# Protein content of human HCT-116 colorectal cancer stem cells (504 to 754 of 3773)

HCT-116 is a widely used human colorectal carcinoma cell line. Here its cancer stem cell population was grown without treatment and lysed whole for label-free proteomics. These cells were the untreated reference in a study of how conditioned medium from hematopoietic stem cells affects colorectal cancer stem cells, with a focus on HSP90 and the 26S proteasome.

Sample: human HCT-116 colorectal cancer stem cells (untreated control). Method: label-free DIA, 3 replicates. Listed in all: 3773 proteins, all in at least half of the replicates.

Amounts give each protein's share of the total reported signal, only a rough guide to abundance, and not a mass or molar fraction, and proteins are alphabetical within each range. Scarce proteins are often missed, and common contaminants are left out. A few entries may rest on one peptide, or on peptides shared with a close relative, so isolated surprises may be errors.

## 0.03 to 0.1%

| gene | accession | protein name |
| --- | --- | --- |
| AARS1 | P49588 | Alanine--tRNA ligase, cytoplasmic |
| DBN1 | Q16643 | Drebrin |
| ISYNA1 | Q9NPH2 | Inositol-3-phosphate synthase 1 |
| RAP1A | P62834 | Ras-related protein Rap-1A |
| RBM14 | Q96PK6 | RNA-binding protein 14 |
| SF3B1 | O75533 | Splicing factor 3B subunit 1 |
| VPS26A | O75436 | Vacuolar protein sorting-associated protein 26A |

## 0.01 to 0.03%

| symbol | protein id | name |
| --- | --- | --- |
| ABCE1 | P61221 | ATP-binding cassette sub-family E member 1 |
| ACACA | Q13085 | Acetyl-CoA carboxylase 1 |
| ACADVL | P49748 | Very long-chain specific acyl-CoA dehydrogenase, mitochondrial |
| ACSL3 | O95573 | Fatty acid CoA ligase Acsl3 |
| ACSL5 | Q9ULC5 | Long-chain-fatty-acid--CoA ligase 5 |
| ACTN1 | P12814 | Alpha-actinin-1 |
| ACTR3 | P61158 | Actin-related protein 3 |
| AKR1A1 | P14550 | Aldo-keto reductase family 1 member A1 |
| AKR1B1 | P15121 | Aldo-keto reductase family 1 member B1 |
| ALDH18A1 | P54886 | Delta-1-pyrroline-5-carboxylate synthase |
| ALDH7A1 | P49419 | Alpha-aminoadipic semialdehyde dehydrogenase |
| ALDH9A1 | P49189 | 4-trimethylaminobutyraldehyde dehydrogenase |
| ANXA11 | P50995 | Annexin A11 |
| ANXA4 | P09525 | Annexin A4 |
| ANXA7 | P20073 | Annexin A7 |
| AP2B1 | P63010 | AP-2 complex subunit beta |
| APEH | P13798 | Acylamino-acid-releasing enzyme |
| API5 | Q9BZZ5 | Apoptosis inhibitor 5 |
| ARCN1 | P48444 | Coatomer subunit delta |
| ARF3/ARF1 | P61204 | ADP-ribosylation factor 3 |
| ARF5 | P84085 | ADP-ribosylation factor 5 |
| ATP5F1E/ATP5F1EP2 | P56381 | ATP synthase F(1) complex subunit epsilon, mitochondrial |
| ATP5PD | O75947 | ATP synthase peripheral stalk subunit d, mitochondrial |
| BCLAF1 | Q9NYF8 | Bcl-2-associated transcription factor 1 |
| BUB3 | O43684 | Mitotic checkpoint protein BUB3 |
| CALM1/CALM2/CALM3 | P0DP23 | Calmodulin-1 |
| CAND1 | Q86VP6 | Cullin-associated NEDD8-dissociated protein 1 |
| CAPN1 | P07384 | Calpain-1 catalytic subunit |
| CBX1 | P83916 | Chromobox protein homolog 1 |
| CCAR2 | Q8N163 | Cell cycle and apoptosis regulator protein 2 |
| CD44 | P16070 | CD44 antigen |
| CDC42 | P60953 | Cell division control protein 42 homolog |
| CDK1 | P06493 | Cyclin-dependent kinase 1 |
| CDV3 | Q9UKY7 | Protein CDV3 homolog |
| CHCHD3 | Q9NX63 | MICOS complex subunit MIC19 |
| CHD4 | Q14839 | Chromodomain-helicase-DNA-binding protein 4 |
| CHMP1A | Q9HD42 | Charged multivesicular body protein 1a |
| CKAP4 | Q07065 | Cytoskeleton-associated protein 4 |
| CLTA | P09496 | Clathrin light chain A |
| CMBL | Q96DG6 | Carboxymethylenebutenolidase homolog |
| CNDP2 | Q96KP4 | Cytosolic non-specific dipeptidase |
| COPG1 | Q9Y678 | Coatomer subunit gamma-1 |
| CPSF7 | Q8N684 | Cleavage and polyadenylation specificity factor subunit 7 |
| CPT1A | P50416 | Carnitine O-palmitoyltransferase 1, liver isoform |
| CRABP2 | P29373 | Cellular retinoic acid-binding protein 2 |
| CTNNA1 | P35221 | Catenin alpha-1 |
| CTSD | P07339 | Cathepsin D |
| CYB5B | O43169 | Cytochrome b5 type B |
| CYB5R3 | P00387 | NADH-cytochrome b5 reductase 3 |
| DDX3X | O00571 | ATP-dependent RNA helicase DDX3X |
| DDX54 | Q8TDD1 | ATP-dependent RNA helicase DDX54 |
| DEK | P35659 | Protein DEK |
| DHRS4L1/DHRS4 | P0CG22 | Putative dehydrogenase/reductase SDR family member 4-like 1 |
| DKK1 | O94907 | Dickkopf-related protein 1 |
| DLAT | P10515 | Dihydrolipoyllysine-residue acetyltransferase component of pyruvate dehydrogenase complex, mitochondrial |
| DLD | P09622 | Dihydrolipoyl dehydrogenase, mitochondrial |
| DLST | P36957 | Dihydrolipoyllysine-residue succinyltransferase component of 2-oxoglutarate dehydrogenase complex, mitochondrial |
| DNAJB1 | P25685 | DnaJ homolog subfamily B member 1 |
| DNAJB4 | Q9UDY4 | DnaJ homolog subfamily B member 4 |
| DNM2 | P50570 | Dynamin-2 |
| DTYMK | P23919 | Thymidylate kinase |
| EBNA1BP2 | Q99848 | Probable rRNA-processing protein EBP2 |
| EDF1 | O60869 | Endothelial differentiation-related factor 1 |
| EFTUD2 | Q15029 | 116 kDa U5 small nuclear ribonucleoprotein component |
| EIF2S2 | P20042 | Eukaryotic translation initiation factor 2 subunit 2 |
| EIF3H | O15372 | Eukaryotic translation initiation factor 3 subunit H |
| EIF3K | Q9UBQ5 | Eukaryotic translation initiation factor 3 subunit K |
| EIF3L | Q9Y262 | Eukaryotic translation initiation factor 3 subunit L |
| EIF5 | P55010 | Eukaryotic translation initiation factor 5 |
| ELOB | Q15370 | Elongin-B |
| EMG1 | Q92979 | Ribosomal RNA small subunit methyltransferase NEP1 |
| EML5 | Q05BV3 | Echinoderm microtubule-associated protein-like 5 |
| ENO2 | P09104 | Gamma-enolase |
| ERP44 | Q9BS26 | Endoplasmic reticulum resident protein 44 |
| ETFA | P13804 | Electron transfer flavoprotein subunit alpha, mitochondrial |
| EXOSC3 | Q9NQT5 | Exosome complex component RRP40 |
| FDXR | P22570 | NADPH:adrenodoxin oxidoreductase, mitochondrial |
| FH | P07954 | Fumarate hydratase, mitochondrial |
| FLNB | O75369 | Filamin-B |
| FXR1 | P51114 | RNA-binding protein FXR1 |
| G3BP1 | Q13283 | Ras GTPase-activating protein-binding protein 1 |
| GART | P22102 | Trifunctional purine biosynthetic protein adenosine-3 |
| GCN1 | Q92616 | Stalled ribosome sensor GCN1 |
| GDI1 | P31150 | Rab GDP dissociation inhibitor alpha |
| GLOD4 | Q9HC38 | Glyoxalase domain-containing protein 4 |
| GMPPB | Q9Y5P6 | Mannose-1-phosphate guanylyltransferase catalytic subunit beta |
| GMPR2 | Q9P2T1 | GMP reductase 2 |
| GMPS | P49915 | GMP synthase [glutamine-hydrolyzing] |
| GNAI1 | P63096 | Guanine nucleotide-binding protein G(i) subunit alpha-1 |
| GNAI2 | P04899 | Guanine nucleotide-binding protein G(i) subunit alpha-2 |
| GNL1 | P36915 | Guanine nucleotide-binding protein-like 1 |
| GRB2 | P62993 | Growth factor receptor-bound protein 2 |
| GSN | P06396 | Gelsolin |
| GSPT1 | P15170 | Eukaryotic peptide chain release factor GTP-binding subunit ERF3A |
| GTF2I | P78347 | General transcription factor II-I |
| GTPBP4 | Q9BZE4 | GTP-binding protein 4 |
| H1-10 | Q92522 | Histone H1.10 |
| H2AC21 | Q8IUE6 | Histone H2A type 2-B |
| HADHB | P55084 | Trifunctional enzyme subunit beta, mitochondrial |
| HAPLN2 | Q9GZV7 | Hyaluronan and proteoglycan link protein 2 |
| HCFC1 | P51610 | Host cell factor 1 |
| HDLBP | Q00341 | Vigilin |
| HLA-B | P01889 | HLA class I histocompatibility antigen, B alpha chain |
| HM13 | Q8TCT9 | Signal peptide peptidase |
| HMGB1 | P09429 | High mobility group protein B1 |
| HMGB2 | P26583 | High mobility group protein B2 |
| HMGB3 | O15347 | High mobility group protein B3 |
| HNRNPA0 | Q13151 | Heterogeneous nuclear ribonucleoprotein A0 |
| HNRNPAB | Q99729 | Heterogeneous nuclear ribonucleoprotein A/B |
| HP1BP3 | Q5SSJ5 | Heterochromatin protein 1-binding protein 3 |
| HSD17B10 | Q99714 | 3-hydroxyacyl-CoA dehydrogenase type-2 |
| HYOU1 | Q9Y4L1 | Hypoxia up-regulated protein 1 |
| ILF2 | Q12905 | Interleukin enhancer-binding factor 2 |
| IPO5 | O00410 | Importin-5 |
| IPO9 | Q96P70 | Importin-9 |
| ITGA3 | P26006 | Integrin alpha-3 |
| ITGB1 | P05556 | Integrin beta-1 |
| JUP | P14923 | Junction plakoglobin |
| KIF5B | P33176 | Kinesin-1 heavy chain |
| KRT7 | P08729 | Keratin, type II cytoskeletal 7 |
| LAP3 | P28838 | Cytosol aminopeptidase |
| LGALS3BP | Q08380 | Galectin-3-binding protein |
| LONP1 | P36776 | Lon protease homolog, mitochondrial |
| LTA4H | P09960 | Leukotriene A-4 hydrolase |
| MAGOHB | Q96A72 | Protein mago nashi homolog 2 |
| MAP4 | P27816 | Microtubule-associated protein 4 |
| MATR3 | P43243 | Matrin-3 |
| MCM5 | P33992 | DNA replication licensing factor MCM5 |
| MCM6 | Q14566 | DNA replication licensing factor MCM6 |
| MIPEP | Q99797 | Mitochondrial intermediate peptidase |
| MKI67 | P46013 | Proliferation marker protein Ki-67 |
| MRPL21 | Q7Z2W9 | Large ribosomal subunit protein bL21m |
| MVP | Q14764 | Major vault protein |
| MYO1C | O00159 | Unconventional myosin-Ic |
| MYOF | Q9NZM1 | Myoferlin |
| NAA15 | Q9BXJ9 | N-alpha-acetyltransferase 15, NatA auxiliary subunit |
| NAMPT | P43490 | Nicotinamide phosphoribosyltransferase |
| NAP1L1 | P55209 | Nucleosome assembly protein 1-like 1 |
| NAP1L4 | Q99733 | Nucleosome assembly protein 1-like 4 |
| NDUFS1 | P28331 | NADH-ubiquinone oxidoreductase 75 kDa subunit, mitochondrial |
| NDUFS2 | O75306 | NADH dehydrogenase [ubiquinone] iron-sulfur protein 2, mitochondrial |
| NIPAL4 | Q0D2K0 | Magnesium transporter NIPA4 |
| NOMO1 | Q15155 | BOS complex subunit NOMO1 |
| NOP56 | O00567 | Nucleolar protein 56 |
| NSUN2 | Q08J23 | RNA cytosine C(5)-methyltransferase NSUN2 |
| NUP153 | P49790 | Nuclear pore complex protein Nup153 |
| OGA | O60502 | Protein O-GlcNAcase |
| OGDH | Q02218 | 2-oxoglutarate dehydrogenase complex component E1 |
| PABPC1 | P11940 | Polyadenylate-binding protein 1 |
| PABPN1 | Q86U42 | Polyadenylate-binding protein 2 |
| PDAP1 | Q13442 | 28 kDa heat- and acid-stable phosphoprotein |
| PDCD6IP | Q8WUM4 | Programmed cell death 6-interacting protein |
| PDHB | P11177 | Pyruvate dehydrogenase E1 component subunit beta, mitochondrial |
| PGAM5 | Q96HS1 | Serine/threonine-protein phosphatase PGAM5, mitochondrial |
| PGP | A6NDG6 | Glycerol-3-phosphate phosphatase |
| PHPT1 | Q9NRX4 | 14 kDa phosphohistidine phosphatase |
| PPID | Q08752 | Peptidyl-prolyl cis-trans isomerase D |
| PPP1CB | P62140 | Serine/threonine-protein phosphatase PP1-beta catalytic subunit |
| PPP3CA | Q08209 | Protein phosphatase 3 catalytic subunit alpha |
| PRDX4 | Q13162 | Peroxiredoxin-4 |
| PRMT5 | O14744 | Protein arginine N-methyltransferase 5 |
| PRPF19 | Q9UMS4 | Pre-mRNA-processing factor 19 |
| PRPS1 | P60891 | Ribose-phosphate pyrophosphokinase 1 |
| PSMB1 | P20618 | Proteasome subunit beta type-1 |
| PSMB2 | P49721 | Proteasome subunit beta type-2 |
| PSMB4 | P28070 | Proteasome subunit beta type-4 |
| PSMB7 | Q99436 | Proteasome subunit beta type-7 |
| PSMC1 | P62191 | 26S proteasome regulatory subunit 4 |
| PSMC2 | P35998 | 26S proteasome regulatory subunit 7 |
| PSMC3 | P17980 | 26S proteasome regulatory subunit 6A |
| PSMC4 | P43686 | 26S proteasome regulatory subunit 6B |
| PSMD11 | O00231 | 26S proteasome non-ATPase regulatory subunit 11 |
| PSMD13 | Q9UNM6 | 26S proteasome non-ATPase regulatory subunit 13 |
| PSMD2 | Q13200 | 26S proteasome non-ATPase regulatory subunit 2 |
| PSMD3 | O43242 | 26S proteasome non-ATPase regulatory subunit 3 |
| PSMD6 | Q15008 | 26S proteasome non-ATPase regulatory subunit 6 |
| PTBP2 | Q9UKA9 | Polypyrimidine tract-binding protein 2 |
| PUF60 | Q9UHX1 | Poly(U)-binding-splicing factor PUF60 |
| PYCR2 | Q96C36 | Pyrroline-5-carboxylate reductase 2 |
| PYGL | P06737 | Glycogen phosphorylase, liver form |
| QARS1 | P47897 | Glutamine--tRNA ligase |
| RAB5C | P51148 | Ras-related protein Rab-5C |
| RAB6A | P20340 | Ras-related protein Rab-6A |
| RAC2 | P15153 | Ras-related C3 botulinum toxin substrate 2 |
| RBM12 | Q9NTZ6 | RNA-binding protein 12 |
| RBM39 | Q14498 | RNA-binding protein 39 |
| RBX1 | P62877 | E3 ubiquitin-protein ligase RBX1 |
| RFC2 | P35250 | Replication factor C subunit 2 |
| RFC4 | P35249 | Replication factor C subunit 4 |
| RHOG | P84095 | Rho-related GTP-binding protein RhoG |
| RPA1 | P27694 | Replication protein A 70 kDa DNA-binding subunit |
| RPS15 | P62841 | Small ribosomal subunit protein uS19 |
| RPS17 | P08708 | Small ribosomal subunit protein eS17 |
| RPS23 | P62266 | Small ribosomal subunit protein uS12 |
| S100A13 | Q99584 | Protein S100-A13 |
| SAP18 | O00422 | Histone deacetylase complex subunit SAP18 |
| SCD | O00767 | Stearoyl-CoA desaturase |
| SCP2 | P22307 | Sterol carrier protein 2 |
| SDHA | P31040 | Succinate dehydrogenase [ubiquinone] flavoprotein subunit, mitochondrial |
| SEC22B | O75396 | Vesicle-trafficking protein SEC22b |
| SEC61A1 | P61619 | Protein transport protein Sec61 subunit alpha isoform 1 |
| SERBP1 | Q8NC51 | SERPINE1 mRNA-binding protein 1 |
| SERPINB1 | P30740 | Leukocyte elastase inhibitor |
| SERPINB9 | P50453 | Serpin B9 |
| SFXN1 | Q9H9B4 | Sideroflexin-1 |
| SLC16A3 | O15427 | Monocarboxylate transporter 4 |
| SLC1A5 | Q15758 | Neutral amino acid transporter B(0) |
| SLC7A5 | Q01650 | Large neutral amino acids transporter small subunit 1 |
| SLIRP | Q9GZT3 | SRA stem-loop-interacting RNA-binding protein, mitochondrial |
| SNRNP200 | O75643 | U5 small nuclear ribonucleoprotein 200 kDa helicase |
| SNRPA1 | P09661 | U2 small nuclear ribonucleoprotein A' |
| SNRPB/SNRPN | P14678 | Small nuclear ribonucleoprotein-associated proteins B and B' |
| SNRPE | P62304 | Small nuclear ribonucleoprotein E |
| SNX1 | Q13596 | Sorting nexin-1 |
| SPCS3 | P61009 | Signal peptidase complex subunit 3 |
| STT3A | P46977 | Dolichyl-diphosphooligosaccharide--protein glycosyltransferase subunit STT3A |
| TAPBP | O15533 | Tapasin |
| TBCB | Q99426 | Tubulin-folding cofactor B |
| TCEA1 | P23193 | Transcription elongation factor A protein 1 |
| TFG | Q92734 | Protein TFG |
| THRAP3 | Q9Y2W1 | Thyroid hormone receptor-associated protein 3 |
| TLN1 | Q9Y490 | Talin-1 |
| TMA7 | Q9Y2S6 | Translation machinery-associated protein 7 |
| TMEM258 | P61165 | Dolichyl-diphosphooligosaccharide--protein glycosyltransferase subunit TMEM258 |
| TNPO1 | Q92973 | Transportin-1 |
| TPR | P12270 | Nucleoprotein TPR |
| TXNDC5 | Q8NBS9 | Thioredoxin domain-containing protein 5 |
| TXNRD1 | Q16881 | Thioredoxin reductase 1, cytoplasmic |
| U2AF2 | P26368 | Splicing factor U2AF 65 kDa subunit |
| UBA6 | A0AVT1 | Ubiquitin-like modifier-activating enzyme 6 |
| UBE2D3/UBE2D2 | P61077 | Ubiquitin-conjugating enzyme E2 D3 |
| UBE2I | P63279 | SUMO-conjugating enzyme UBC9 |
| UBE2K | P61086 | Ubiquitin-conjugating enzyme E2 K |
| UBE2M | P61081 | NEDD8-conjugating enzyme Ubc12 |
| UBE2V1 | Q13404 | Ubiquitin-conjugating enzyme E2 variant 1 |
| UCHL5 | Q9Y5K5 | Ubiquitin carboxyl-terminal hydrolase isozyme L5 |
| UFD1 | Q92890 | Ubiquitin recognition factor in ER-associated degradation protein 1 |
| UGDH | O60701 | UDP-glucose 6-dehydrogenase |
| UQCRC2 | P22695 | Cytochrome b-c1 complex subunit 2, mitochondrial |
| USP5 | P45974 | Ubiquitin carboxyl-terminal hydrolase 5 |
| VAPA | Q9P0L0 | Vesicle-associated membrane protein-associated protein A |
| VPS35 | Q96QK1 | Vacuolar protein sorting-associated protein 35 |
| WDR77 | Q9BQA1 | Methylosome protein WDR77 |
| YBX3 | P16989 | Y-box-binding protein 3 |